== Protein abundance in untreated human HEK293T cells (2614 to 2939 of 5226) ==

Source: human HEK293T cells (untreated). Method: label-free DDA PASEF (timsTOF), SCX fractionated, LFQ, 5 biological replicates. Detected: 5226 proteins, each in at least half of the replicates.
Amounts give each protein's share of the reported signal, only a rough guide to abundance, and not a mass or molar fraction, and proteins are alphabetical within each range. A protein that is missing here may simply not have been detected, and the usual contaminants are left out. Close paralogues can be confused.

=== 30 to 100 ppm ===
* AASS
* ABCB10
* ABCB7
* ABRAXAS2
* ACOX1
* ADAM9
* ADISSP
* ADPRS
* AGO2
* AK1
* AK3
* AKAP13
* ALDH1B1
* ALDH1L2
* ANKFY1
* ANKLE2
* ARF6
* ARFIP2
* ARG2
* ARL8A
* ASCC3
* ASF1A
* ASNSD1
* ASPSCR1
* ASRGL1
* ATAD1
* ATAD2B
* ATP5PB
* ATP6AP1
* AURKB
* BAG2
* BAIAP2L1
* BCL10
* BCL7C
* BCOR
* BCS1L
* BNIP1
* BOD1L1
* BOLA2
* BRCC3
* CAMSAP3
* CBX8
* CCDC50
* CCDC6
* CCDC97
* CD2AP
* CDC40
* CDC42BPA
* CDC42BPB
* CDK9
* CEBPZ
* CENPB
* CENPE
* CHD1
* CHMP3
* CLPTM1L
* CNNM3
* CNOT3
* COPS6
* COPZ1
* CRTAP
* CRYZ
* CSTF2T
* CUL4A
* CUTC
* CWF19L2
* CXADR
* DAP3
* DCAF7
* DCTN5
* DDA1
* DDI2
* DDX52
* DEGS1
* DHRS7
* DIP2B
* DNAJC13
* DNAJC2
* DNPEP
* DOCK7
* DPH2
* DUSP3
* DYNLRB1
* EEFSEC
* ELMOD2
* ELOC
* EMC6
* EXOC2
* EXOC7
* EXOC8
* F11R
* FAM169A
* FAM3C
* FASTKD5
* FIS1
* FKBP15
* FLOT1
* FLVCR1
* FNBP4
* FNDC3A
* FOXO3
* FYTTD1
* GALM
* GALNT7
* GAMT
* GAR1
* GDAP1
* GEMIN4
* GNA13
* GNAI1
* GNL3L
* GOLGA3
* GOLGA5
* GPC4
* GPT2
* GRPEL2
* GYS1
* HAUS3
* HDGFL3
* HEATR5B
* HS1BP3
* HTT
* IKBIP
* ILKAP
* INTS12
* INTS7
* ISYNA1
* JPT1
* KCTD5
* KDM6A
* KIAA2013
* KIF1A
* KIFC1
* KLHDC4
* KLHL22
* LAMP1
* LANCL2
* LLPH
* LPCAT1
* LUZP1
* MACROD1
* MAD1L1
* MAD2L1
* MAP2K6
* MAP3K20
* MAPK8
* MGST1
* MID1
* MOB1A/MOB1B
* MRPL20
* MRPL45
* MRPL54
* MRPL55
* MRPS14
* MRPS26
* MRPS34
* MSI1
* MT-CO1
* MTERF3
* MVD
* MYG1
* MYO6
* NAA35
* NCAM1
* NCAPD3
* NCKAP1
* NDUFA12
* NDUFB3
* NDUFB7
* NFRKB
* NFX1
* NIBAN2
* NKAP/NKAPL
* NOP16
* NSD1
* NT5C3B
* NUBP1
* NUMBL
* OBI1
* OGFOD1
* OIP5
* ORC4
* ORC5
* PBK
* PBX1
* PC
* PDK3
* PFKL
* PFKM
* PHAX
* PHC2
* PHF10
* PHF3
* PI4KB
* PIAS2
* PICALM
* PIGT
* PKP2
* PLOD1
* PLOD2
* PLXNA1
* PML
* POFUT1
* POGLUT3
* POLE
* POLR1F
* POLR3C
* PPFIBP1
* PPIG
* PPP3CA
* PPP4R1
* PPP4R3B
* PRAF2
* PRKAG1
* PRKCD
* PRKCI
* PRPF39
* PRRC1
* PSEN1
* PSMD9
* PSME1
* PTGES2
* PTGR2
* PTGR3
* PTK7
* PURB
* QNG1
* RAB23
* RAB3A
* RADX
* RAE1
* RBM19
* RBMS1
* RECQL5
* REEP5
* REXO4
* RHEB
* RING1
* RIOK2
* RMND5A
* RNF113A
* RNMT
* ROBO1
* RPA3
* RPAP2
* RPF1
* RPP40
* RRP15
* RSRC2
* RTF1
* RTF2
* RTRAF
* SAMD4B
* SCAF11
* SCYL1
* SDE2
* SEC23B
* SEC61A1
* SEC62
* SEPTIN6
* SFSWAP
* SFT2D3
* SGF29
* SHTN1
* SIGMAR1
* SLC25A1
* SLC25A22
* SLC38A2
* SNX4
* SPAST
* SPTLC2
* SRPRA
* SRSF6
* STAT3
* STT3B
* STX12
* STXBP1
* SURF4
* SUZ12
* SYNGR2
* TACO1
* TAF6
* TBL1XR1
* TBRG4
* TERF2
* TFAM
* TFIP11
* TIMELESS
* TJP2
* TMED5
* TMEM106B
* TMEM214
* TMX4
* TOX4
* TP53BP2
* TPM1
* TPMT
* TRABD
* TRIP11
* TRMT11
* TRMU
* TTC33
* TUBB6
* TXNDC9
* UBE4A
* UBL5
* UCK2
* UFL1
* UGDH
* UQCC2
* UTP11
* UTP18
* VAC14
* VWA8
* WAPL
* WASL
* WDR11
* WFS1
* XIAP
* XPR1
* XRCC1
* XRN1
* YES1
* ZBTB10
* ZC3H4
* ZNF830